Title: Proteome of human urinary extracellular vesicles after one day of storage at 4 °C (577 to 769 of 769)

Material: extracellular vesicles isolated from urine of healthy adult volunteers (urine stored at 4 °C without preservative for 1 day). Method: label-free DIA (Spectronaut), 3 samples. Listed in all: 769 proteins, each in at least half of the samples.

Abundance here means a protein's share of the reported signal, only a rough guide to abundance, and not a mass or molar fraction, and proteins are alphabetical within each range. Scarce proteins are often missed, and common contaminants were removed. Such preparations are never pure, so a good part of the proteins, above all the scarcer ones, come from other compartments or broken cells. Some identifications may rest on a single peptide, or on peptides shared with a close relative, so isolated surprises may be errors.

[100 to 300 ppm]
* ACAT2 – Acetyl-CoA acetyltransferase, cytosolic [annotated in: cytoplasm and cytosol]
* ACTR3 – Actin-related protein 3 [annotated in: cytoplasm and cytoskeleton]
* ANXA2 – Annexin A2 [annotated in: secreted and extracellular space]
* CLN5 – Bis(monoacylglycero)phosphate synthase CLN5 [annotated in: lysosome and membrane]
* CORO1B – Coronin-1B [annotated in: cytoplasm and cytoskeleton]
* COTL1 – Coactosin-like protein [annotated in: cytoplasm and cytoskeleton]
* EHD3 – EH domain-containing protein 3 [annotated in: recycling endosome membrane and cell membrane]
* EHD4 – EH domain-containing protein 4 [annotated in: early endosome membrane and recycling endosome membrane]
* FAM151A – Protein FAM151A [annotated in: membrane]
* FUCA1 – Tissue alpha-L-fucosidase [annotated in: lysosome]
* GALK1 – Galactokinase
* GPD1L – Glycerol-3-phosphate dehydrogenase 1-like protein [annotated in: cytoplasm]
* NAGA – Alpha-N-acetylgalactosaminidase [annotated in: lysosome]
* NPEPPS – Puromycin-sensitive aminopeptidase [annotated in: cytoplasm and cytosol]
* PHPT1 – 14 kDa phosphohistidine phosphatase [annotated in: cytoplasm]
* PTGR1 – Prostaglandin reductase 1 [annotated in: cytoplasm]
* SIAE – Sialate O-acetylesterase [annotated in: lysosome and cytoplasm]
* SMPDL3B – Acid sphingomyelinase-like phosphodiesterase 3b [annotated in: secreted and cell membrane]
* TALDO1 – Transaldolase [annotated in: nucleus and cytoplasm]
* TINAGL1 – Tubulointerstitial nephritis antigen-like [annotated in: secreted]
* TM7SF3 – Transmembrane 7 superfamily member 3 [annotated in: cell membrane]

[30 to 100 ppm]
* A2ML1 – Alpha-2-macroglobulin-like protein 1 [annotated in: secreted]
* AARS1 – Alanine--tRNA ligase, cytoplasmic [annotated in: cytoplasm and nucleus]
* ABCB1 – ATP-dependent translocase ABCB1 [annotated in: cell membrane and apical cell membrane]
* ACLY – ATP-citrate synthase [annotated in: cytoplasm and cytosol]
* ADH6 – Alcohol dehydrogenase 6 [annotated in: cytoplasm]
* AKR7A3 – Aldo-keto reductase family 7 member A3 [annotated in: cytoplasm]
* ALDH3B1 – Aldehyde dehydrogenase family 3 member B1 [annotated in: cell membrane]
* ANXA6 – Annexin A6 [annotated in: cytoplasm and melanosome]
* APOM – Apolipoprotein M [annotated in: secreted]
* ARHGAP18 – Rho GTPase-activating protein 18 [annotated in: cytoplasm]
* ASL – Argininosuccinate lyase
* ATP1B1 – Sodium/potassium-transporting ATPase subunit beta-1 [annotated in: cell membrane and apical cell membrane]
* ATP6V1B1 – V-type proton ATPase subunit B, kidney isoform [annotated in: apical cell membrane and basolateral cell membrane]
* ATP6V1C1 – V-type proton ATPase subunit C 1 [annotated in: cytoplasmic vesicle and secretory vesicle]
* B3GALNT1 – UDP-GalNAc:beta-1,3-N-acetylgalactosaminyltransferase 1 [annotated in: Golgi]
* BAIAP2L1 – BAR/IMD domain-containing adapter protein 2-like 1 [annotated in: cytoplasm and cytoskeleton]
* BPIFB1 – BPI fold-containing family B member 1 [annotated in: secreted]
* BPNT1 – 3'(2'),5'-bisphosphate nucleotidase 1
* CAPG – Macrophage-capping protein [annotated in: nucleus and cytoplasm]
* CAPN5 – Calpain-5
* CCT7 – T-complex protein 1 subunit eta [annotated in: cytoplasm]
* CFH – Complement factor H [annotated in: secreted]
* CFI – Complement factor I [annotated in: secreted and extracellular space]
* CHMP1A – Charged multivesicular body protein 1a [annotated in: cytoplasm and endosome membrane]
* CHMP3 – Charged multivesicular body protein 3 [annotated in: cytoplasm and cytosol]
* CHMP6 – Charged multivesicular body protein 6 [annotated in: endomembrane system and endosome membrane]
* CLIC4 – Chloride intracellular channel protein 4 [annotated in: cytoplasm and cytoskeleton]
* CPNE5 – Copine-5 [annotated in: perikaryon and cell projection]
* CPNE8 – Copine-8
* CRIM1 – Cysteine-rich motor neuron 1 protein [annotated in: secreted and cell membrane]
* CRYZ – Quinone oxidoreductase [annotated in: cytoplasm]
* DDB1 – DNA damage-binding protein 1 [annotated in: cytoplasm and nucleus]
* DNPH1 – 5-hydroxymethyl-dUMP N-hydrolase [annotated in: cytoplasm and nucleus]
* DYNC1H1 – Cytoplasmic dynein 1 heavy chain 1 [annotated in: cytoplasm and cytoskeleton]
* EHD1 – EH domain-containing protein 1 [annotated in: recycling endosome membrane and early endosome membrane]
* EIF4A1 – Eukaryotic initiation factor 4A-I [annotated in: cytoplasm and perinuclear region]
* ELFN1 – Protein ELFN1 [annotated in: membrane and cell projection]
* EPHB6 – Ephrin type-B receptor 6 [annotated in: membrane and secreted]
* EPHX2 – Bifunctional epoxide hydrolase 2 [annotated in: cytoplasm and peroxisome]
* EPS8L1 – Epidermal growth factor receptor kinase substrate 8-like protein 1 [annotated in: cytoplasm]
* EPS8L2 – Epidermal growth factor receptor kinase substrate 8-like protein 2 [annotated in: cytoplasm and cell projection]
* FAM3C – Protein FAM3C [annotated in: secreted and cytoplasmic vesicle]
* FGF9 – Fibroblast growth factor 9 [annotated in: secreted]
* FKBP4 – Peptidyl-prolyl cis-trans isomerase FKBP4 [annotated in: cytoplasm and cytosol]
* FLOT1 – Flotillin-1 [annotated in: cell membrane and endosome]
* FLOT2 – Flotillin-2 [annotated in: cell membrane and membrane]
* GALNT18 – Polypeptide N-acetylgalactosaminyltransferase 18 [annotated in: Golgi]
* GDI2 – Rab GDP dissociation inhibitor beta [annotated in: cytoplasm and membrane]
* GFUS – GDP-L-fucose synthase
* GNAI3 – Guanine nucleotide-binding protein G(i) subunit alpha-3 [annotated in: cytoplasm and cell membrane]
* GNAS – Guanine nucleotide-binding protein G(s) subunit alpha isoforms XLas [annotated in: cell membrane and apical cell membrane]
* GPC6 – Glypican-6 [annotated in: cell membrane and secreted]
* GPR180 – Integral membrane protein GPR180 [annotated in: membrane]
* GRB2 – Growth factor receptor-bound protein 2 [annotated in: nucleus and cytoplasm]
* HK3 – Hexokinase-3
* HNMT – Histamine N-methyltransferase [annotated in: cytoplasm]
* HSPD1 – 60 kDa heat shock protein, mitochondrial [annotated in: mitochondrion]
* IDH2 – Isocitrate dehydrogenase [NADP], mitochondrial [annotated in: mitochondrion]
* IGHV3-23/IGHV3-30/IGHV3-30-5 – Immunoglobulin heavy variable 3-23 [annotated in: secreted and cell membrane]
* IGHV3-74 – Immunoglobulin heavy variable 3-74 [annotated in: secreted and cell membrane]
* IGHV3-9/IGHV3-43D – Immunoglobulin heavy variable 3-9 [annotated in: secreted and cell membrane]
* IGHV4-61/IGHV4-39/IGHV4-59/… – Immunoglobulin heavy variable 4-61 [annotated in: secreted and cell membrane]
* IGLV3-9/IGLV3-21 – Immunoglobulin lambda variable 3-9 [annotated in: secreted and cell membrane]
* IGSF8 – Immunoglobulin superfamily member 8 [annotated in: cell membrane]
* IMPA2 – Inositol monophosphatase 2 [annotated in: cytoplasm]
* KIF5B – Kinesin-1 heavy chain [annotated in: cytoplasm and cytoskeleton]
* KIRREL1 – Kin of IRRE-like protein 1 [annotated in: cell membrane]
* KL – Klotho [annotated in: cell membrane and apical cell membrane]
* LAMA5 – Laminin subunit alpha-5 [annotated in: secreted and extracellular space]
* LAMC1 – Laminin subunit gamma-1 [annotated in: secreted and extracellular space]
* LTA4H – Leukotriene A-4 hydrolase [annotated in: cytoplasm]
* LYPLA1 – Acyl-protein thioesterase 1 [annotated in: cytoplasm and cell membrane]
* LYPLAL1 – Lysophospholipase-like protein 1 [annotated in: cytoplasm and cytosol]
* MAN1B1 – Endoplasmic reticulum mannosyl-oligosaccharide 1,2-alpha-mannosidase [annotated in: endoplasmic reticulum]
* MAN2A2 – Alpha-mannosidase 2x [annotated in: Golgi]
* MAN2B1 – Lysosomal alpha-mannosidase [annotated in: lysosome]
* MBTPS1 – Membrane-bound transcription factor site-1 protease [annotated in: endoplasmic reticulum and Golgi]
* MGAM – Maltase-glucoamylase [annotated in: apical cell membrane]
* MITD1 – MIT domain-containing protein 1 [annotated in: late endosome membrane and midbody]
* MSRA – Mitochondrial peptide methionine sulfoxide reductase [annotated in: mitochondrion and cytoplasm]
* MVB12A – Multivesicular body subunit 12A [annotated in: cytoplasm and nucleus]
* MYO1C – Unconventional myosin-Ic [annotated in: cytoplasm and nucleus]
* MYO1D – Unconventional myosin-Id [annotated in: cytoplasm and perikaryon]
* NHLRC3 – NHL repeat-containing protein 3 [annotated in: secreted]
* NIBAN2 – Protein Niban 2 [annotated in: cytoplasm and cytosol]
* NIT2 – Omega-amidase NIT2 [annotated in: cytoplasm]
* OGFOD3 – 2-oxoglutarate and iron-dependent oxygenase domain-containing protein 3 [annotated in: membrane]
* PACSIN3 – Protein kinase C and casein kinase substrate in neurons protein 3 [annotated in: cytoplasm and cell membrane]
* PCK2 – Phosphoenolpyruvate carboxykinase [GTP], mitochondrial [annotated in: mitochondrion]
* PCYT2 – Ethanolamine-phosphate cytidylyltransferase
* PDCD10 – Programmed cell death protein 10 [annotated in: cytoplasm and Golgi]
* PDIA3 – Protein disulfide-isomerase A3 [annotated in: endoplasmic reticulum and melanosome]
* PDZK1 – Na(+)/H(+) exchange regulatory cofactor NHE-RF3 [annotated in: membrane and cell membrane]
* PGP – Glycerol-3-phosphate phosphatase
* PLAU – Urokinase-type plasminogen activator [annotated in: secreted]
* PLBD2 – Putative phospholipase B-like 2 [annotated in: lysosome]
* PLEKHB2 – Pleckstrin homology domain-containing family B member 2 [annotated in: recycling endosome membrane]
* PPP2R1A – Serine/threonine-protein phosphatase 2A 65 kDa regulatory subunit A alpha isoform [annotated in: cytoplasm and nucleus]
* PPP2R2A – Serine/threonine-protein phosphatase 2A 55 kDa regulatory subunit B alpha isoform
* PRNP – Major prion protein [annotated in: cell membrane and Golgi]
* PROC – Vitamin K-dependent protein C [annotated in: secreted and Golgi]
* PSMA6 – Proteasome subunit alpha type-6 [annotated in: cytoplasm and nucleus]
* PSMA7 – Proteasome subunit alpha type-7 [annotated in: cytoplasm and nucleus]
* PYGB – Glycogen phosphorylase, brain form
* QDPR – Dihydropteridine reductase
* QSOX1 – Sulfhydryl oxidase 1 [annotated in: Golgi and secreted]
* RAB21 – Ras-related protein Rab-21 [annotated in: endoplasmic reticulum and Golgi]
* RAB35 – Ras-related protein Rab-35 [annotated in: cell membrane and membrane]
* RAB5B – Ras-related protein Rab-5B [annotated in: cell membrane and early endosome membrane]
* RAB6A – Ras-related protein Rab-6A [annotated in: Golgi and cytoplasmic vesicle]
* RAB7A – Ras-related protein Rab-7a [annotated in: cytoplasmic vesicle and phagosome membrane]
* RAB8A – Ras-related protein Rab-8A [annotated in: cell membrane and Golgi]
* RALB – Ras-related protein Ral-B [annotated in: cell membrane and midbody]
* RAP1GDS1 – Rap1 GTPase-GDP dissociation stimulator 1 [annotated in: cytoplasm and cytosol]
* RENBP – N-acylglucosamine 2-epimerase
* RHOA – Transforming protein RhoA [annotated in: cell membrane and cytoplasm]
* RNASE6 – Ribonuclease K6 [annotated in: secreted and lysosome]
* RRAS2 – Ras-related protein R-Ras2 [annotated in: cell membrane and Golgi]
* SAMM50 – Sorting and assembly machinery component 50 homolog [annotated in: mitochondrion and cytoplasm]
* SAT2 – Thialysine N-epsilon-acetyltransferase [annotated in: cytoplasm]
* SCARB2 – Lysosome membrane protein 2 [annotated in: lysosome]
* SCIN – Scinderin [annotated in: cytoplasm and cytoskeleton]
* SCRN1 – Secernin-1 [annotated in: cytoplasm]
* SDCBP2 – Syntenin-2 [annotated in: cytoplasm and nucleus]
* SEMA4B – Semaphorin-4B [annotated in: membrane]
* SERPINB5 – Serpin B5 [annotated in: secreted and extracellular space]
* SERPIND1 – Heparin cofactor 2
* SH3BGRL3 – SH3 domain-binding glutamic acid-rich-like protein 3 [annotated in: cytoplasm and cytosol]
* SIL1 – Nucleotide exchange factor SIL1 [annotated in: endoplasmic reticulum]
* SLC15A2 – Solute carrier family 15 member 2 [annotated in: apical cell membrane and cytoplasmic vesicle]
* SLC17A3 – Sodium-dependent phosphate transport protein 4 [annotated in: endoplasmic reticulum and cell membrane]
* SLC36A2 – Proton-coupled amino acid transporter 2 [annotated in: cell membrane and endoplasmic reticulum]
* SLC3A1 – Amino acid transporter heavy chain SLC3A1 [annotated in: cell membrane and apical cell membrane]
* SLK – STE20-like serine/threonine-protein kinase [annotated in: cytoplasm]
* SPINT2 – Kunitz-type protease inhibitor 2 [annotated in: cell membrane and cytoplasm]
* SPOCK1 – Testican-1 [annotated in: secreted and extracellular space]
* SRC – Proto-oncogene tyrosine-protein kinase Src [annotated in: cell membrane and mitochondrion]
* ST3GAL6 – Type 2 lactosamine alpha-2,3-sialyltransferase [annotated in: Golgi]
* STXBP2 – Syntaxin-binding protein 2
* SULT1C2 – Sulfotransferase 1C2 [annotated in: cytoplasm and lysosome]
* TF – Serotransferrin [annotated in: secreted]
* TMEFF2 – Tomoregulin-2 [annotated in: membrane and secreted]
* TOLLIP – Toll-interacting protein [annotated in: cytoplasm and endosome]
* TPST1 – Protein-tyrosine sulfotransferase 1 [annotated in: Golgi]
* TPST2 – Protein-tyrosine sulfotransferase 2 [annotated in: Golgi]
* TTYH3 – Protein tweety homolog 3 [annotated in: cell membrane]
* UBE2N/UBE2NL – Ubiquitin-conjugating enzyme E2 N [annotated in: nucleus and cytoplasm]
* UEVLD – Ubiquitin-conjugating enzyme E2 variant 3
* UGP2 – UTP--glucose-1-phosphate uridylyltransferase [annotated in: cytoplasm]
* UPK2 – Uroplakin-2 [annotated in: cell membrane]
* VAMP2/VAMP3 – Vesicle-associated membrane protein 2 [annotated in: cytoplasmic vesicle and secretory vesicle]
* VPS28 – Vacuolar protein sorting-associated protein 28 homolog [annotated in: cell membrane and late endosome membrane]
* VPS37D – Vacuolar protein sorting-associated protein 37D [annotated in: late endosome membrane]
* VWA7 – von Willebrand factor A domain-containing protein 7 [annotated in: secreted]
* YWHAQ – 14-3-3 protein theta [annotated in: cytoplasm]

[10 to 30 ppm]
* ALAD – Delta-aminolevulinic acid dehydratase [annotated in: cytoplasm and cytosol]
* ALDH7A1 – Alpha-aminoadipic semialdehyde dehydrogenase [annotated in: cytoplasm and cytosol]
* CAPZA1 – F-actin-capping protein subunit alpha-1 [annotated in: cytoplasm and cytoskeleton]
* CHMP4A – Charged multivesicular body protein 4a [annotated in: cytoplasmic vesicle membrane and late endosome membrane]
* EML2 – Echinoderm microtubule-associated protein-like 2 [annotated in: cytoplasm and cytoskeleton]
* FRK – Tyrosine-protein kinase FRK [annotated in: cytoplasm and nucleus]
* GALNT10 – Polypeptide N-acetylgalactosaminyltransferase 10 [annotated in: Golgi]
* LAMB2 – Laminin subunit beta-2 [annotated in: secreted and extracellular space]
* NPHS1 – Nephrin [annotated in: cell membrane]
* PLOD1 – Procollagen-lysine,2-oxoglutarate 5-dioxygenase 1 [annotated in: rough endoplasmic reticulum membrane]
* PPCS – Phosphopantothenate--cysteine ligase
* RAB8B – Ras-related protein Rab-8B [annotated in: cell membrane and cytoplasmic vesicle]
* SELENBP1 – Methanethiol oxidase [annotated in: nucleus and cytoplasm]
* SEPTIN7 – Septin-7 [annotated in: cytoplasm and chromosome]
* VPS36 – Vacuolar protein-sorting-associated protein 36 [annotated in: cytoplasm and endosome]
* VPS37B – Vacuolar protein sorting-associated protein 37B [annotated in: late endosome membrane]
* WFDC2 – WAP four-disulfide core domain protein 2 [annotated in: secreted]